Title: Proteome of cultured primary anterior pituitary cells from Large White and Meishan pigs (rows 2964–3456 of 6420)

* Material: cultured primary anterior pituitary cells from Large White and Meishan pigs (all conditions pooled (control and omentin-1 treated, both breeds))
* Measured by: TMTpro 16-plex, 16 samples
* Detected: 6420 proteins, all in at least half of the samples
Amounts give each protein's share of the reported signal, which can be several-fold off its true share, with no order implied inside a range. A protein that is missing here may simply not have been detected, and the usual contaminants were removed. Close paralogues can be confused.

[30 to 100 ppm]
* A0A480K168, Endogenous retrovirus group S71 member 1 Env polyprotein-like
* A0A4X1W843, EGF-like domain-containing protein
* A0A5G2QPX6, Uncharacterized protein
* A0A8W4F898, ABC transporter domain-containing protein
* ABCC4, Cystic fibrosis transmembrane conductance regulator
* ACTL6A, Actin like 6A
* ACTR1B, Actin related protein 1B
* ACY1, Aminoacylase-1
* ADHFE1, Hydroxyacid-oxoacid transhydrogenase, mitochondrial
* ADI1, Acireductone dioxygenase
* ADNP, Activity dependent neuroprotector homeobox
* AGL, Glycogen debranching enzyme
* AGPAT1, 1-acyl-sn-glycerol-3-phosphate acyltransferase
* AIP, AH receptor-interacting protein
* AKT1, RAC-alpha serine/threonine-protein kinase
* ALAD, Delta-aminolevulinic acid dehydratase
* ALDH16A1, Aldehyde dehydrogenase 16 family member A1
* ALOX5, Arachidonate 5-lipoxygenase
* AMPD3, AMP deaminase
* ANOS1, Anosmin 1
* AP1M1, AP-1 complex subunit mu-1
* AP1S1, AP complex subunit sigma
* APIP, Methylthioribulose-1-phosphate dehydratase
* APOE, Apolipoprotein E
* ARFGAP2, ADP-ribosylation factor GTPase-activating protein 2
* ARHGAP17, Rho GTPase activating protein 17
* ARHGAP35, Rho GTPase-activating protein 35
* ARHGDIB, Rho GDP dissociation inhibitor beta
* ARHGEF10L, Rho guanine nucleotide exchange factor 10 like
* ARID1B, AT-rich interaction domain 1B
* ARL15, ADP ribosylation factor like GTPase 15
* ARL5B, ADP ribosylation factor like GTPase 5B
* ARPP19, cAMP-regulated phosphoprotein 19
* ASAP1, ArfGAP with SH3 domain, ankyrin repeat and PH domain 1
* ASH2L, ASH2 like, histone lysine methyltransferase complex subunit
* ATL2, Atlastin GTPase 2
* ATP6V0D2, V-type proton ATPase subunit
* B4GALNT3, Beta-1,4-N-acetylgalactosaminyltransferase
* B4GALT5, Beta-1,4-galactosyltransferase 5
* BET1L, BET1-like protein
* BOLA1, BolA family member 1
* BOLA3, BolA family member 3
* BRD4, Bromodomain containing 4
* BUD31, Protein BUD31 homolog
* BYSL, Bystin like
* CACHD1, Cache domain containing 1
* CACTIN, Splicing factor Cactin
* CARHSP1, Calcium regulated heat stable protein 1
* CAVIN3, Caveolae associated protein 3
* CC2D1B, Coiled-coil and C2 domain containing 1B
* CCDC127, Coiled-coil domain-containing protein 127
* CCDC80, Coiled-coil domain-containing protein 80
* CD58, CD58 molecule
* CDH11, Cadherin 11
* CDKN2AIP, CDKN2A interacting protein
* CEBPZOS, CEBPZ opposite strand
* CENPV, Centromere protein V
* CEP192, Centrosomal protein 192
* CFDP1, Craniofacial development protein 1
* CGREF1, Cell growth regulator with EF-hand domain 1
* CHM, Rab proteins geranylgeranyltransferase component A
* CHMP1A, Charged multivesicular body protein 1a
* CHMP3, Charged multivesicular body protein 3
* CHMP4A, Charged multivesicular body protein 4A
* CIAPIN1, Anamorsin
* CIRBP, Cold-inducible RNA-binding protein
* CISD3, CDGSH iron sulfur domain 3
* CKMT1, Creatine kinase U-type, mitochondrial
* CLCN7, Chloride channel protein
* CLDND1, Claudin domain containing 1
* CLIP2, CAP-Gly domain containing linker protein 2
* CMAS, N-acylneuraminate cytidylyltransferase
* CNOT9, CCR4-NOT transcription complex subunit 9
* CNPY4, Canopy FGF signaling regulator 4
* COG4, Conserved oligomeric Golgi complex subunit 4
* COMMD7, COMM domain containing 7
* COMMD9, COMM domain containing 9
* COPS7A, COP9 signalosome subunit 7A
* COX14, Cytochrome c oxidase assembly factor COX14
* COX7A1, Cytochrome c oxidase subunit 7A1, mitochondrial
* COX7B, Cytochrome c oxidase subunit 7B, mitochondrial
* CPPED1, Serine/threonine-protein phosphatase CPPED1
* CPSF2, Cleavage and polyadenylation specificity factor subunit 2
* CREG1, Cellular repressor of E1A stimulateds 1
* CRYBG3, Crystallin beta-gamma domain containing 3
* CRYZ, Quinone oxidoreductase
* CSK, Tyrosine-protein kinase
* CSNK1E, non-specific serine/threonine protein kinase
* CSTB, Cystatin-B
* CSTF3, Cleavage stimulation factor subunit 3
* CTCF, CCCTC-binding factor
* CTSH, Pro-cathepsin H
* CYP2J35, Cytochrome P450 2J2
* DCAKD, Dephospho-CoA kinase domain containing
* DDAH1, dimethylargininase
* DDX28, ATP-dependent RNA helicase
* DDX39A, RNA helicase
* DDX41, RNA helicase
* DDX56, ATP-dependent RNA helicase
* DENND10, DENN domain containing 10
* DHCR24, 24-dehydrocholesterol reductase
* DHRS3, Dehydrogenase/reductase 3
* DHX36, RNA helicase
* DIAPH3, Diaphanous related formin 3
* DIS3, DIS3 homolog, exosome endoribonuclease and 3-5 exoribonuclease
* DMAC2L, Distal membrane arm assembly complex 2 like
* DMD, Dystrophin
* DMXL1, Dmx like 1
* DMXL2, Dmx like 2
* DNAJC16, DnaJ homolog subfamily C member 16
* DOCK1, Dedicator of cytokinesis 1
* DPAGT1, UDP-N-acetylglucosamine--dolichyl-phosphate N-acetylglucosaminephosphotransferase
* DPY19L1, Dpy-19 like C-mannosyltransferase 1
* DRG2, Developmentally regulated GTP binding protein 2
* EDEM1, alpha-1,2-Mannosidase
* EDEM2, alpha-1,2-Mannosidase
* EIF2AK4, non-specific serine/threonine protein kinase
* EIF2B2, Translation initiation factor eIF-2B subunit beta
* EIF2B5, eIF-2B GDP-GTP exchange factor subunit epsilon
* ELP1, Elongator complex protein 1
* EMB, Embigin
* EMC4, ER membrane protein complex subunit 4
* EML4, EMAP like 4
* EPB41L4A, Band 4.1-like protein 4A isoform 2
* EPHA1, receptor protein-tyrosine kinase
* ERH, Enhancer of rudimentary homolog
* ERN1, non-specific serine/threonine protein kinase
* ETNK1, ethanolamine kinase
* EXT2, Exostosin glycosyltransferase 2
* F1RY70, 39S ribosomal protein L21, mitochondrial isoform d
* FAF1, FAS-associated factor 1
* FAM114A2, Family with sequence similarity 114 member A2
* FAM133B, Family with sequence similarity 133 member B
* FAM234A, Family with sequence similarity 234 member A
* FAM25A, Protein FAM25A
* FASTKD1, FAST kinase domains 1
* FBN1, Fibrillin-1
* FBN2, Fibrillin 2
* FBXO6, F-box protein 6
* FHL1, Four and a half LIM domains 1
* FKBP7, peptidylprolyl isomerase
* FOSL1, FOS like 1, AP-1 transcription factor subunit
* FRK, Tyrosine-protein kinase
* FUCA1, Alpha-L-fucosidase
* GAA, Lysosomal alpha-glucosidase
* GABRP, Gamma-aminobutyric acid receptor subunit pi isoform X1
* GALE, UDP-glucose 4-epimerase
* GATAD2B, GATA zinc finger domain containing 2B
* GATB, Glutamyl-tRNA(Gln) amidotransferase subunit B, mitochondrial
* GBGT1, Globoside alpha-1,3-N-acetylgalactosaminyltransferase 1
* GCSH, Glycine cleavage system H protein
* GDPD1, Glycerophosphodiester phosphodiesterase domain-containing protein 1
* GDPD5, Glycerophosphodiester phosphodiesterase domain containing 5
* GET1, Guided entry of tail-anchored proteins factor 1
* GET4, Guided entry of tail-anchored proteins factor 4
* GFER, Sulfhydryl oxidase
* GID8, GID complex subunit 8 homolog
* GLYR1, Cytokine-like nuclear factor N-PAC
* GNAO1, Guanine nucleotide-binding protein G(o) subunit alpha
* GNG2, Guanine nucleotide-binding protein subunit gamma
* GNL2, Nucleolar GTP-binding protein 2
* GNL3, Guanine nucleotide-binding protein-like 3
* GOLPH3, Golgi phosphoprotein 3
* GPAT4, Glycerol-3-phosphate acyltransferase 4
* GPC4, Glypican 4
* GPNMB, Glycoprotein nmb
* GPSM1, G protein signaling modulator 1
* GSS, Glutathione synthetase
* GTPBP1, GTP-binding protein 1
* GTPBP4, Nucleolar GTP-binding protein 1
* GYG1, glycogenin glucosyltransferase
* H1-0, Histone H1.0
* H2BC4, Histone H2A/H2B/H3 domain-containing protein
* HACD2, Very-long-chain (3R)-3-hydroxyacyl-CoA dehydratase
* HAUS4, HAUS augmin like complex subunit 4
* HAX1, HCLS1-associated protein X-1
* HDAC2, Histone deacetylase 2
* HDHD3, Haloacid dehalogenase-like hydrolase domain-containing protein 3
* HECTD1, E3 ubiquitin-protein ligase
* HERC4, HECT and RLD domain containing E3 ubiquitin protein ligase 4
* HEXIM1, HEXIM P-TEFb complex subunit 1
* HMGN2, Non-histone chromosomal protein HMG-17
* HS2ST1, Heparan sulfate 2-O-sulfotransferase 1
* HSPA14, Heat shock 70 kDa protein 14
* HSPBP1, HSPA (Hsp70) binding protein 1
* HTRA2, HtrA serine peptidase 2
* HTT, Huntingtin
* HYPK, Huntingtin interacting protein K
* IAH1, Isoamyl acetate-hydrolyzing esterase 1 homolog
* IGFBP3, Insulin-like growth factor-binding protein 3
* ILKAP, protein-serine/threonine phosphatase
* INA, Alpha-internexin
* IRF2BPL, Interferon regulatory factor 2 binding protein like
* ISCA1, Iron-sulfur cluster assembly 1 homolog, mitochondrial
* ISCU, Iron-sulfur cluster assembly enzyme
* ITPR1, Inositol 1,4,5-trisphosphate receptor
* ITPRID2, ITPR interacting domain containing 2
* JPT1, Jupiter microtubule associated homolog 1
* KCTD10, Potassium channel tetramerization domain containing 10
* KDM1A, Lysine-specific histone demethylase
* KIF14, Kinesin family member 14
* KLKB1, Kallikrein B1
* KPNA6, Importin subunit alpha
* LAD1, Ladinin 1
* LARGE1, LARGE xylosyl- and glucuronyltransferase 1
* LARP7, La-related protein 7
* LCN2, Lipocalin 2
* LDAH, Lipid droplet-associated hydrolase
* LDHD, D-lactate dehydrogenase (cytochrome)
* LMAN2L, Lectin, mannose binding 2 like
* LOC100513346, Presequence translocase associated motor 16
* LOC100515166, IF rod domain-containing protein
* LOC100519082, Interferon-induced transmembrane protein 1
* LOC102165484, Uncharacterized protein
* LOX, Lysyl oxidase homolog
* LOXL1, Lysyl oxidase like 1
* LPCAT3, Lysophospholipid acyltransferase 5
* LRRFIP2, Leucine-rich repeat flightless-interacting protein 2
* LSM2, U6 snRNA-associated Sm-like protein LSm2
* LYAR, Ly1 antibody reactive
* MAGOHB, Mago homolog B, exon junction complex subunit
* MAP2, Microtubule-associated protein
* MAP2K2, Dual specificity mitogen-activated protein kinase kinase 2
* MAPKAPK2, MAPK activated protein kinase 2
* MAPT, Microtubule-associated protein
* MARCHF5, RING-type E3 ubiquitin transferase
* MECP2, Methyl-CpG binding protein 2
* MED4, Mediator of RNA polymerase II transcription subunit 4
* METAP1D, Methionine aminopeptidase
* METTL9, Methyltransferase like 9
* MFAP1, Microfibril associated protein 1
* MIOS, GATOR complex protein MIOS isoform X1
* MISP, Mitotic interactor and substrate of PLK1
* MME, Neprilysin
* MOCS1, Molybdenum cofactor synthesis 1
* MPHOSPH10, U3 small nucleolar ribonucleoprotein protein MPP10
* MRC2, Mannose receptor C type 2
* MRE11, Double-strand break repair protein
* MRI1, Methylthioribose-1-phosphate isomerase
* MRPL18, 39S ribosomal protein L18, mitochondrial isoform 1
* MRPL20, 39S ribosomal protein L20, mitochondrial isoform 1
* MRPL27, Mitochondrial ribosomal protein L27
* MRPS18A, Mitochondrial ribosomal protein S18A
* MRPS21, 28S ribosomal protein S21, mitochondrial
* MRS2, Magnesium transporter
* MSH2, DNA mismatch repair protein
* MSI1, Musashi RNA binding protein 1
* MSX1, Homeobox protein VENTX isoform X2
* MT-ND4, NADH-ubiquinone oxidoreductase chain 4
* MTX1, Metaxin-1
* MYADM, Myeloid associated differentiation marker
* MYCBP, MYC binding protein
* MYO10, Myosin X
* NAGA, Alpha-galactosidase
* NCAPH, Condensin complex subunit 2
* NCOA5, Nuclear receptor coactivator 5
* NDRG2, Protein NDRG2
* NDRG3, Protein NDRG3
* NDUFA3, NADH dehydrogenase [ubiquinone] 1 alpha subcomplex subunit 3
* NDUFS7, NADH:ubiquinone oxidoreductase core subunit S7
* NECAP2, Adaptin ear-binding coat-associated protein 2 isoform 1
* NEMF, Nuclear export mediator factor
* NF2, Merlin isoform 1
* NIF3L1, NIF3-like protein 1
* NIPBL, Nipped-B protein
* NOC4L, Nucleolar complex associated 4 homolog
* NOL9, Nucleolar protein 9
* NRP1, Neuropilin
* NRP2, Neuropilin
* NSUN4, 5-methylcytosine rRNA methyltransferase NSUN4
* NT5DC1, 5-nucleotidase domain containing 1
* NTPCR, Cancer-related nucleoside-triphosphatase isoform 1
* NUCKS1, Nuclear casein kinase and cyclin dependent kinase substrate 1
* OGA, O-GlcNAcase
* OGFOD3, 2-oxoglutarate and iron dependent oxygenase domain containing 3
* ORMDL2, ORM1-like protein
* OSMR, Oncostatin M receptor
* P01846, Ig lambda chain C region
* PAFAH1B3, 1-alkyl-2-acetylglycerophosphocholine esterase
* PAK1IP1, PAK1 interacting protein 1
* PALLD, Palladin isoform X4
* PALM2AKAP2, PALM2-AKAP2 fusion
* PALMD, Palmdelphin
* PAPOLA, Poly(A) polymerase
* PAPSS1, 3-phosphoadenosine 5-phosphosulfate synthase 1
* PCBD1, Pterin-4-alpha-carbinolamine dehydratase
* PCDH1, Protocadherin 1
* PCNP, PEST proteolytic signal-containing nuclear protein
* PCNX3, Pecanex-like protein
* PCSK1N, Proprotein convertase subtilisin/kexin type 1 inhibitor
* PDCL3, Phosducin-like protein 3
* PDLIM7, PDZ and LIM domain protein 7
* PDP2, Pyruvate dehydrogenase acetyl-transferring-phosphatase 2, mitochondrial
* PDPK1, 3-phosphoinositide-dependent protein kinase 1
* PDPN, Podoplanin
* PEF1, Peflin
* PFDN4, Prefoldin subunit 4
* PHF6, PHD finger protein 6
* PIGG, Phosphatidylinositol glycan anchor biosynthesis class G
* PIK3C3, Phosphatidylinositol 3-kinase catalytic subunit type 3
* PLAU, Urokinase-type plasminogen activator
* PLPBP, Pyridoxal phosphate homeostasis protein
* PLSCR1, Phospholipid scramblase
* PLSCR3, Phospholipid scramblase
* PMAP36/PR39/PMAP37, Cathelin
* PNPLA6, Patatin like phospholipase domain containing 6
* POGLUT2, Protein O-glucosyltransferase 2
* POLRMT, DNA-directed RNA polymerase
* PPCS, Phosphopantothenoylcysteine synthetase
* PPIG, peptidylprolyl isomerase
* PPIH, Peptidyl-prolyl cis-trans isomerase
* PPM1A, Protein phosphatase 1A
* PPM1G, Protein phosphatase 1G
* PPP1CB, Serine/threonine-protein phosphatase PP1-beta catalytic subunit
* PPP1R10, Serine/threonine-protein phosphatase 1 regulatory subunit 10
* PPP1R18, Phostensin
* PPP1R8, Protein phosphatase 1 regulatory subunit 8
* PPP2R5E, Serine/threonine-protein phosphatase 2A 56 kDa regulatory subunit
* PPP3R1, Protein phosphatase 3 regulatory subunit B, alpha
* PPP4C, Serine/threonine-protein phosphatase
* PPP6C, Serine/threonine-protein phosphatase
* PREPL, Prolyl endopeptidase
* PRKAG1, 5'-AMP-activated protein kinase subunit gamma-1
* PRNP, Major prion protein
* PRPF3, U4/U6 small nuclear ribonucleoprotein Prp3
* PRTFDC1, Hypoxanthine phosphoribosyltransferase
* PRUNE1, Prune exopolyphosphatase 1
* PSMB8, Proteasome subunit beta type-8
* PSMD5, 26S proteasome non-ATPase regulatory subunit 5
* PTDSS2, Phosphatidylserine synthase
* PTGR2, Prostaglandin reductase 2
* PTPA, Serine/threonine-protein phosphatase 2A activator
* PTPN6, Tyrosine-protein phosphatase non-receptor type
* RAB12, RAB12, member RAS onco family
* RAB13, Ras-related protein Rab-13
* RAB25, Ras-related protein Rab-25
* RAB27B, small monomeric GTPase
* RAB33B, RAB33B, member RAS onco family
* RAB34, Ras-related protein Rab-34
* RAB43, RAB43, member RAS onco family
* RABGGTA, Geranylgeranyl transferase type-2 subunit alpha
* RAD23B, UV excision repair protein RAD23
* RALGPS2, Ral GEF with PH domain and SH3 binding motif 2
* RASAL2, RAS protein activator like 2
* RBM10, RNA binding motif protein 10
* RBM12, RNA binding motif protein 12
* RBM15, RNA binding motif protein 15
* RBM22, Pre-mRNA-splicing factor RBM22
* RBM3, RNA binding motif protein 3
* RBM47, RNA-binding protein 47
* RBM5, RNA binding motif protein 5
* RCOR1, REST corepressor 1
* RELCH, LisH domain and HEAT repeat-containing protein KIAA1468 isoform b
* RFC3, Replication factor C subunit 3
* RILPL1, RILP-like protein 1
* RNMT, mRNA cap guanine-N7 methyltransferase
* RP2, Protein XRP2
* RPL29, Large ribosomal subunit protein eL29
* RPL37, Ribosomal protein L37
* RPL8, Large ribosomal subunit protein uL2
* RPS12, Small ribosomal subunit protein eS12
* RPS27L, 40S ribosomal protein S27
* RPTOR, Regulatory associated protein of MTOR complex 1
* RRP1B, Ribosomal RNA processing 1B
* RRP9, Ribosomal RNA processing 9, U3 small nucleolar RNA binding protein
* RSF1, Remodeling and spacing factor 1
* RUFY1, RUN and FYVE domain containing 1
* S100A12, Protein S100-A12
* SAR1B, Small COPII coat GTPase SAR1B
* SBF1, SET binding factor 1
* SCARA3, Scavenger receptor class A member 3
* SCO2, Synthesis of cytochrome C oxidase 2
* SCPEP1, Carboxypeptidase
* SDHAF2, Succinate dehydrogenase assembly factor 2, mitochondrial
* SEPHS1, Selenide, water dikinase 1
* SEPTIN10, Septin
* SERINC1, Serine incorporator 1
* SERINC3, Serine incorporator 3
* SERPINF1, Serpin family F member 1
* SF3A2, Splicing factor 3A subunit 2
* SFXN5, Sidoreflexin
* SH3D19, SH3 domain containing 19
* SH3KBP1, SH3 domain containing kinase binding protein 1
* SIGMAR1, Sigma non-opioid intracellular receptor 1
* SLA-7, Ig-like domain-containing protein
* SLA-8, Ig-like domain-containing protein
* SLA-DQA1, SLA class II histocompatibility antigen, DQ haplotype D alpha chain
* SLC1A4, Amino acid transporter
* SLC25A36, Solute carrier family 25 member 36
* SLC2A3, Solute carrier family 2, facilitated glucose transporter member 3
* SMAD4, Mothers against decapentaplegic homolog 4
* SMAP1, Small ArfGAP 1
* SNRNP40, Small nuclear ribonucleoprotein U5 subunit 40
* SNRPE, Small nuclear ribonucleoprotein E
* SNX18, Sorting nexin 18
* SPG21, Maspardin
* SPRYD7, SPRY domain-containing protein 7
* SREBF2, Sterol regulatory element-binding protein 2
* SRGAP2, SLIT-ROBO Rho GTPase activating protein 2
* SRP9, Signal recognition particle 9 kDa protein
* SRSF10, Serine and arginine rich splicing factor 10
* SRSF3, Serine and arginine rich splicing factor 3
* SRSF9, Serine and arginine rich splicing factor 9
* ST3GAL1, CMP-N-acetylneuraminate-beta-galactosamide-alpha-2,3-sialyltransferase 1
* STAG2, Cohesin subunit SA
* STK11IP, Serine/threonine-protein kinase 11-interacting protein
* STK38L, Serine/threonine kinase 38 like
* STRBP, Spermatid perinuclear RNA-binding protein
* STX16, Syntaxin 16
* STXBP1, Syntaxin-binding protein 1
* SUOX, sulfite oxidase
* SUPT6H, Transcription elongation factor spt6
* SYMPK, Symplekin scaffold protein
* SYPL1, Synaptophysin like 1
* SYTL4, Synaptotagmin like 4
* TAFAZZIN, Tafazzin family protein
* TAOK3, Serine/threonine-protein kinase TAO3
* TBC1D10B, TBC1 domain family member 10B
* TBC1D15, TBC1 domain family member 15
* TBC1D2, TBC1 domain family member 2
* TBC1D8B, TBC1 domain family member 8B
* TEAD1, TEA domain transcription factor 1
* TEFM, Transcription elongation factor, mitochondrial
* TEX10, Testis expressed 10
* THUMPD1, THUMP domain containing 1
* TIA1, TIA1 cytotoxic granule associated RNA binding protein
* TIMMDC1, Complex I assembly factor TIMMDC1, mitochondrial
* TIMP2, Metalloproteinase inhibitor 2
* TK1, Thymidine kinase
* TLE2, TLE family member 2, transcriptional corepressor
* TMA16, Translation machinery-associated protein 16
* TMEM186, Transmembrane protein 186
* TMEM192, Transmembrane protein 192
* TMEM223, Transmembrane protein 223
* TMEM231, Transmembrane protein 231
* TMEM33, Transmembrane protein 33
* TMT1A, Methyltransferase like 7A
* TMX2, Thioredoxin-related transmembrane protein 2
* TNFAIP3, ubiquitinyl hydrolase 1
* TOP3A, DNA topoisomerase
* TRADD, Tumor necrosis factor receptor type 1-associated DEATH domain protein
* TRAPPC10, Trafficking protein particle complex subunit 10
* TRIP12, E3 ubiquitin-protein ligase
* TRIP4, Thyroid hormone receptor interactor 4
* TRMT6, tRNA (adenine(58)-N(1))-methyltransferase non-catalytic subunit TRM6
* TRPM7, Transient receptor potential cation channel subfamily M member 7
* TSC1, TSC complex subunit 1
* TSR1, Pre-rRNA-processing protein TSR1 homolog
* TSTD1, Thiosulfate sulfurtransferase like domain containing 1
* TTPAL, Alpha tocopherol transfer protein like
* TUBGCP2, Gamma-tubulin complex component
* TXNDC11, Thioredoxin domain containing 11
* TYMS, Thymidylate synthase
* UAP1L1, UDP-N-acetylglucosamine pyrophosphorylase 1 like 1
* UBAP2, Ubiquitin associated protein 2
* UBE2J1, E2 ubiquitin-conjugating enzyme
* UBE2L6, E2 ubiquitin-conjugating enzyme
* UBE2Q1, Ubiquitin conjugating enzyme E2 Q1
* UBE3A, Ubiquitin-protein ligase E3A
* UBE4A, Ubiquitin conjugation factor E4
* UBXN7, UBX domain protein 7
* UEVLD, UEV and lactate/malate dehyrogenase domains
* UGCG, ceramide glucosyltransferase
* USP24, Ubiquitin specific peptidase 24
* USP39, ubiquitinyl hydrolase 1
* USP53, Inactive ubiquitin carboxyl-terminal hydrolase 53 isoform X1
* UTP14A, U3 small nucleolar RNA-associated protein 14 homolog A
* UTP18, U3 small nucleolar RNA-associated protein 18 homolog
* VAMP7, Vesicle associated membrane protein 7
* VKORC1, vitamin-K-epoxide reductase (warfarin-sensitive)
* VKORC1L1, vitamin-K-epoxide reductase (warfarin-sensitive)
* VPS16, Vacuolar protein sorting-associated protein 16 homolog
* VPS25, Vacuolar protein-sorting-associated protein 25
* VPS33B, Vacuolar protein sorting-associated protein 33B
* VPS41, Vacuolar protein sorting-associated protein 41 homolog
* VTA1, Vesicle trafficking 1
* VWA7, von Willebrand factor A domain containing 7
* WAPL, WAPL cohesin release factor
* WDFY1, WD repeat and FYVE domain containing 1
* WDR11, WD repeat domain 11
* WDR3, WD repeat domain 3
* WDR33, Pre-mRNA 3 end processing protein WDR33 isoform X1
* WDR43, WD repeat domain 43
* WDR48, WD repeat-containing protein 48
* WDR5, WD repeat domain 5
* WDR74, WD repeat domain 74
* WDR81, WD repeat domain 81
* YBX2, Y-box binding protein 2
* YIPF6, Protein YIPF
* ZC3H13, Zinc finger CCCH-type containing 13
* ZCCHC8, Zinc finger CCHC domain-containing protein 8
* ZNF185, Zinc finger protein 185 with LIM domain
* ZWILCH, Protein zwilch